== Plasma acylcarnitines of mice carrying WM3311 human melanoma xenografts on a control diet ==

Mice were given subcutaneous tumours from WM3311, a human melanoma cell line wild-type for both BRAF and NRAS, and fed a standard control diet. Plasma was prepared from heparinised blood taken by cardiac puncture and run on a targeted acylcarnitine assay. Carnitine carries acyl groups, especially fatty acids, into mitochondria, and the acylcarnitines in blood reflect fuel use across the body.

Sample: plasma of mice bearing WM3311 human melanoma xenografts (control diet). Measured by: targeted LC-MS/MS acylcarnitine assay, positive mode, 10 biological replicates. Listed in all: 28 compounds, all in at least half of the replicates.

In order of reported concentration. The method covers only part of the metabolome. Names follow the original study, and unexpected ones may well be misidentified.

- Carnitine
- CAR 2:0
- CAR 18:1
- CAR 3:0
- CAR 16:0
- CAR 4:0
- CAR 4:0;OH
- Isobutyrylcarnitine
- CAR 18:0
- CAR 14:0
- CAR DC3:0
- Isovalerylcarnitine
- CAR 4:0;DC
- CAR 18:2
- CAR 20:4
- CAR DC5:0;3Me
- CAR DC5:0
- CAR 6:0
- CAR 12:0
- CAR 18:0;OH
- CAR 6:0;OH
- CAR 10:0
- CAR 16:0;OH
- CAR 5:1
- CAR 8:0
- CAR 5:0
- CAR 16:1;OH
- CAR 12:0;OH

Free carnitine and acetylcarnitine account for the bulk of the measured pool. They are followed by oleoylcarnitine (CAR 18:1) and propionylcarnitine (CAR 3:0), which is derived from branched-chain amino acid and odd-chain fat breakdown.